## Equus caballus ELMO1, Engulfment and cell motility 1

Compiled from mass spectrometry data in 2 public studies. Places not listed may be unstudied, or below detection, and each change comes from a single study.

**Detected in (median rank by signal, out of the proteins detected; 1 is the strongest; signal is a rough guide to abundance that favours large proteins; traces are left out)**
  common digital extensor tendon; rank 2300 of 3800 (1 study)
  deep digital flexor tendon; rank 2400 of 3900 (1 study)
  superficial digital flexor tendon; rank 2700 of 4600 (1 study)
  right atrium; rank 3200 of 4800 (1 study)
  left atrium; rank 3200 of 4500 (1 study)